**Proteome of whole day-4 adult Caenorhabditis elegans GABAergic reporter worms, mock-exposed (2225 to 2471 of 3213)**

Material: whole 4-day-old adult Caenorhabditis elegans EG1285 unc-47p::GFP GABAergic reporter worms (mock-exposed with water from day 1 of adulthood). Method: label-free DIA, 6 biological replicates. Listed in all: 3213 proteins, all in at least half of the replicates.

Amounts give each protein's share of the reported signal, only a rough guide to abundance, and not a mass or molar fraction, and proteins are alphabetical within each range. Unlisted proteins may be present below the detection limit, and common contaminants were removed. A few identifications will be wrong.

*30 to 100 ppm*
• abtm-1 ABC Transporter, Mitochondrial
• acox-1.5 Probable acyl-coenzyme A oxidase acox-1.5
• acs-13 Long-chain-fatty-acid--CoA ligase
• ain-1 ALG-1 INteracting protein
• air-2 Aurora/IPL1-related protein kinase 2
• algn-2 Alpha-1,3/1,6-mannosyltransferase ALG2
• aps-1 AP complex subunit sigma
• argn-1 ARGiNase Homolog
• arx-4 Probable actin-related protein 2/3 complex subunit 2
• atg-3 Autophagy_act_C domain-containing protein
• atic-1 Bifunctional purine biosynthesis protein ATIC
• B0280.9 U3 small nucleolar RNA-associated protein 18 homolog
• bub-3 Mitotic checkpoint protein bub-3
• C01B10.3 Endonuclease/exonuclease/phosphatase family protein
• C08F8.2 ATP-dependent RNA helicase SUV3 homolog, mitochondrial
• C12D12.1 IgGFc_binding domain-containing protein
• C14H10.3 Pyridoxal phosphate-dependent transferase
• C18F10.7 Ankyrin_rpt-contain_dom domain-containing protein
• C39E9.8 DUF19 domain-containing protein
• C50F4.16 Nudix hydrolase domain-containing protein
• C53B7.2 TIL domain-containing protein
• C55A6.12 THAP4_heme-bd domain-containing protein
• cchl-1 Probable holocytochrome-c-type synthase
• CELE_F02E9.10 WD_REPEATS_REGION domain-containing protein
• CELE_F13H8.2 Utp12 domain-containing protein
• CELE_F25G6.9 Signal recognition particle 14 kDa protein
• CELE_F52C12.2 18S rRNA aminocarboxypropyltransferase
• CELE_F54A3.2 Cytoskeleton-associated protein 5
• CELE_F55F10.1 Midasin
• CELE_R03G8.6 Aminopeptidase
• CELE_R119.3 NAD(P)-binding protein
• CELE_T03G6.3 Choline-specific glycerophosphodiester phosphodiesterase
• CELE_T24G10.2 SWIB/MDM2 domain-containing protein
• CELE_T28C6.7 Kinesin motor domain-containing protein
• CELE_Y51H7C.13 CC domain-containing protein
• CELE_Y54F10AR.1 Phosphatidylinositol transfer protein
• CELE_Y59A8B.12 MATH domain-containing protein
• CELE_Y69E1A.5 Phosphatidylethanolamine-binding protein
• CELE_Y73F8A.27 2Fe-2S ferredoxin-type domain-containing protein
• CELE_Y77E11A.7 SET domain-containing protein
• CELE_ZK228.3 Acetyltransf_18 domain-containing protein
• chaf-2 WD_REPEATS_REGION domain-containing protein
• clec-223 C-type LECtin
• clec-265 C-type LECtin
• cogc-5 Conserved oligomeric Golgi complex subunit 5
• coq-5 2-methoxy-6-polyprenyl-1,4-benzoquinol methylase, mitochondrial
• cpsf-3 Cleavage and Polyadenylation Specificity Factor
• crn-1 Flap endonuclease 1
• daf-18 Phosphatidylinositol 3,4,5-trisphosphate 3-phosphatase and dual-specificity protein phosphatase daf-18
• dcaf-1 DDB1- and CUL4-associated factor homolog 1
• dcr-1 Endoribonuclease dcr-1
• dhs-3 Protein dhs-3
• disl-2 DIS3-like exonuclease 2
• dnj-25 J domain-containing protein
• dpf-3 Dipeptidyl Peptidase Four (IV) family
• dpm-1 Dolichol-phosphate mannosyltransferase subunit 1
• dpy-26 Condensin complex subunit dpy-26
• dyci-1 WD_REPEATS_REGION domain-containing protein
• egg-1 LDL receptor repeat-containing protein egg-1
• egl-8 1-phosphatidylinositol 4,5-bisphosphate phosphodiesterase beta egl-8
• ehs-1 EHS-1
• exos-2 Exosome complex component RRP4 homolog
• exos-4.2 RNase_PH domain-containing protein
• F12F6.7 Probable DNA polymerase delta small subunit
• F46F11.1 Inositol hexakisphosphate and diphosphoinositol-pentakisphosphate kinase
• fem-2 Protein phosphatase fem-2
• fubl-3 K Homology domain-containing protein
• gba-1 Putative glucosylceramidase 1
• hcp-1 HoloCentric chromosome binding Protein
• hda-1 Histone deacetylase 1
• hmg-4 FACT complex subunit SSRP1-A
• hmr-1 Cadherin-related hmr-1
• hum-5 Heavy chain, Unconventional Myosin
• inx-12 Innexin-12
• inx-17 Innexin-17
• lars-2 leucine--tRNA ligase
• lect-2 Leukocyte cell-derived chemotaxin-2 homolog
• lias-1 Lipoyl synthase, mitochondrial
• lotr-1 Lotus (LOTUS) and TudoR domain containing
• lst-4 Sorting nexin lst-4
• magi-1 MAGI (Membrane Associated Guanylate kinase Inverted) homolog
• manf-1 Mesencephalic astrocyte-derived neurotrophic factor homolog
• mca-2 Calcium-transporting ATPase
• metl-17 MEthylTransferase Like
• metr-1 Probable methionine synthase
• mff-2 Mitochondrial fission factor
• morc-1 ATPase morc-1
• mpst-4 Putative thiosulfate sulfurtransferase mpst-4
• msh-6 DNA mismatch repair protein
• mtpn-1 Ankyrin_rpt-contain_dom domain-containing protein
• mup-4 Transmembrane matrix receptor MUP-4
• ncbp-1 Nuclear cap-binding protein subunit 1
• ncl-1 B-box type zinc finger protein ncl-1
• ndc-80 Kinetochore protein ndc-80
• npp-14 Nuclear pore complex protein 14
• nspg-14 Nematode Specific Peptide family
• ntl-2 NOT2_3_5 domain-containing protein
• obr-1 Oxysterol-binding protein
• pad-1 Protein pad-1
• pak-1 Serine/threonine-protein kinase pak-1
• pbs-3 Proteasome subunit beta type-3
• pcm-1 Protein-L-isoaspartate O-methyltransferase
• pcyt-2.2 ethanolamine-phosphate cytidylyltransferase
• pezo-1 Piezo-type mechanosensitive ion channel component 1
• pfd-4 Probable prefoldin subunit 4
• pid-3 Protein pid-3
• pkc-1 Protein kinase C-like 1B
• pkc-3 Protein kinase C-like 3
• ppfr-4 Serine/threonine-protein phosphatase 4 regulatory subunit ppfr-4
• psf-2 Probable DNA replication complex GINS protein PSF2
• R09H10.3 Probable 5-hydroxyisourate hydrolase R09H10.3
• rbm-34 RNA Binding Motif protein homolog
• rme-2 EGF-like domain-containing protein
• rpn-10 26S proteasome non-ATPase regulatory subunit 4
• rpoa-2 DNA-directed RNA polymerase I subunit RPA2 homolog
• rsp-4 Probable splicing factor, arginine/serine-rich 4
• rsp-7 Probable splicing factor, arginine/serine-rich 7
• rtfo-1 RNA polymerase-associated protein RTF1 homolog
• sco-1 SCO (Yeast Suppressor of Cytochrome Oxidase deficiency) homolog
• scyl-1 SCY1 Like pseudokinase
• sin-3 Paired amphipathic helix protein sin-3
• smg-9 Nonsense-mediated mRNA decay factor SMG9
• smk-1 SMK-1 domain-containing protein
• smr-1 SMN (Survival of Motor Neuron protein) Related
• spcs-3 Signal peptidase complex subunit 3
• strl-1 Steroidogenic acute regulatory-like protein 1
• syf-1 SYF pre-mRNA splicing factor homolog
• syp-1 Synaptonemal complex protein SYP-1
• T20B12.3 Uncharacterized protein T20B12.3
• T23G5.2 CRAL-TRIO domain-containing protein T23G5.2
• tag-151 Pre-rRNA-processing protein TSR1 homolog
• tat-1 Phospholipid-transporting ATPase tat-1
• ttr-44 TransThyretin-Related family domain
• txdc-12.1 Thioredoxin domain-containing protein
• usp-39 Ubiquitin Specific Protease
• wdr-48 WD repeat-containing protein 48 homolog
• xpd-1 General transcription and DNA repair factor IIH helicase subunit XPD
• Y17G7B.18 Probable RNA methyltransferase Y17G7B.18
• Y47D3A.21 Density-regulated protein homolog
• Y51H4A.7 Probable urocanate hydratase

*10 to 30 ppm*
• aakb-1 AMPKBI domain-containing protein
• abi-1 SH3 domain-containing protein
• asp-2 Peptidase A1 domain-containing protein
• asps-1 TUG-UBL1 domain-containing protein
• atgp-1 alpha-glucosidase
• bre-1 GDP-mannose 4,6 dehydratase 1
• C27A7.5 asparaginase
• C53D5.5 Gamma-glutamyltranspeptidase 1
• C53D6.7 Galectin
• C53H9.2 CP-type G domain-containing protein
• cdc-26 Anaphase-promoting complex subunit CDC26
• CELE_D1054.8 NAD(P)-binding protein
• CELE_D1086.3 DUF19 domain-containing protein
• CELE_F10A3.17 FTH domain-containing protein
• CELE_F18H3.1 SPRY domain-containing protein 7
• CELE_F33C8.4 KIF-binding protein
• CELE_F33H2.2 Protein FAM91A1
• CELE_F37C4.6 Amino_oxidase domain-containing protein
• CELE_H27A22.1 glutaminyl-peptide cyclotransferase
• CELE_T09B4.5 Uncharacterized protein
• CELE_T12B3.3 GP-PDE domain-containing protein
• CELE_T27E9.2 Cytochrome b-c1 complex subunit 6
• CELE_W06B4.2 N-acetyl-D-glucosamine kinase
• CELE_Y17G7B.12 RNA exonuclease 4
• CELE_Y26E6A.3 Methyltransferase-like 26
• CELE_Y39G10AR.9 WD_REPEATS_REGION domain-containing protein
• CELE_Y45F3A.9 SpoU_sub_bind domain-containing protein
• CELE_Y49A3A.3 tRNA:m(4)X modification enzyme TRM13
• CELE_Y53C12A.10 tRNA-uridine aminocarboxypropyltransferase
• CELE_Y55F3BR.6 SHSP domain-containing protein
• CELE_Y7A5A.1 FAD-binding PCMH-type domain-containing protein
• CELE_Y82E9BR.16 MFS domain-containing protein
• CELE_ZK688.5 Ubiquitin-like domain-containing protein
• CELE_ZK742.4 Oxidored_FMN domain-containing protein
• cth-2 Putative cystathionine gamma-lyase 2
• cul-5 Cullin-5
• czw-1 Centromere/kinetochore protein zw10 homolog
• daf-25 Dauer abnormal formation protein 25
• ddo-2 D-aspartate oxidase 2
• div-1 DNA polymerase alpha subunit B
• dnc-4 DyNactin Complex component
• dnj-30 J domain-containing protein
• dpy-4 Col_cuticle_N domain-containing protein
• drh-3 Dicer Related Helicase
• ecps-1 ECm29 Proteasome adaptor and Scaffold
• fnta-1 FarNesylTransferase, Alpha subunit
• fntb-1 Protein farnesyltransferase subunit beta
• fut-3 Alpha-(1,3)-fucosyltransferase fut-3
• ger-1 GDP-L-fucose synthase
• gln-1 Gln-synt_C domain-containing protein
• gln-6 glutamine synthetase
• gss-1 Glutathione synthetase
• gst-20 Glutathione S-Transferase
• hmt-1 Heavy metal tolerance factor 1
• hpo-40 Hypersensitive to pore-forming toxin protein 40
• imp-2 Intramembrane protease 2
• kle-2 Condensin-2 complex subunit kle-2
• klp-18 Kinesin motor domain-containing protein
• klp-7 Kinesin-like protein
• lin-24 CABIT domain-containing protein
• mac-1 Protein mac-1
• mdf-2 HORMA domain-containing protein
• mel-46 ATP-dependent RNA helicase
• mpz-1 Multiple PDZ domain protein
• mre-11 Double-strand break repair protein mre-11
• mrpl-18 Large ribosomal subunit protein uL18m
• mrps-18C Large ribosomal subunit protein uL3m
• nemp-1 Nuclear envelope integral membrane protein
• npp-18 Nucleoporin SEH1
• npp-24 Protein npp-24
• ntl-11 CCR4-NOT transcription complex subunit 11
• pafo-1 RNA polymerase II-associated factor 1 homolog
• par-1 Serine/threonine-protein kinase par-1
• pdhk-2 Probable [pyruvate dehydrogenase (acetyl-transferring)] kinase, mitochondrial
• pfd-3 Probable prefoldin subunit 3
• pgl-3 Guanyl-specific ribonuclease pgl-3
• plk-1 Serine/threonine-protein kinase plk-1
• pmp-3 Peroxisomal Membrane Protein related
• ppfr-2 Protein Phosphatase Four Regulatory subunit
• pri-1 DNA primase small subunit
• prmt-9 PRotein arginine MethylTransferase
• pro-2 Nucleolar complex protein 2 homolog
• rab-39 Ras-related protein rab-39
• rae-1 mRNA export factor rae-1
• rml-5 NAD(P)-bd_dom domain-containing protein
• romo-1 Reactive oxygen species modulator 1
• row-1 Relative of Woc homolog
• rpb-5 DNA-directed RNA polymerases I, II, and III subunit RPABC1
• rpn-11 26S proteasome non-ATPase regulatory subunit 14
• set-27 protein-histidine N-methyltransferase
• sut-2 Zinc finger CCCH domain-containing protein 14
• T13F2.2 Putative RNA polymerase II transcriptional coactivator
• tag-153 NOT2_3_5 domain-containing protein
• tdo-2 Tryptophan 2,3-dioxygenase
• tes-1 TEStin (Human testis-derived transcript) homolog
• tni-4 Troponin I 4
• ttr-24 TransThyretin-Related family domain
• ttr-3 Transthyretin-like protein 3
• ugt-58 Putative UDP-glucuronosyltransferase ugt-58
• unc-132 AAA_28 domain-containing protein
• unc-96 CRE-UNC-96 protein
• vars-1 valine--tRNA ligase
• vps-15 non-specific serine/threonine protein kinase
• vps-36 Vacuolar protein-sorting-associated protein 36
• wdfy-2 WD repeat and FYVE domain-containing protein 2
• wrb-1 Guided entry of tail-anchored proteins factor 1
• Y45G12B.2 Zinc finger protein-like 1 homolog